# Oryza sativa Peroxiredoxin-2F, mitochondrial (PRXIIF)

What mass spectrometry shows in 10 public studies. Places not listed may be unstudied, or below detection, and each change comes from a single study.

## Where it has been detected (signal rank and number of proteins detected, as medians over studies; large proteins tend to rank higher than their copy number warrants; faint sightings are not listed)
leaf (Oryza sativa with Magnaporthe oryzae): #390 of 2300 (1 study)
leaf: #970 of 6800 (6 studies, 230 to 4300)
seedling: #870 of 4200 (1 study)
shoot (Oryza sativa with Rhizoctonia solani): #890 of 4300 (1 study)
shoot: #900 of 4300 (1 study)
leaf (Oryza sativa with Schizotetranychus oryzae): #330 of 510 (1 study)
seed: #1300 of 6000 (1 study)
anther: #940 of 1700 (1 study)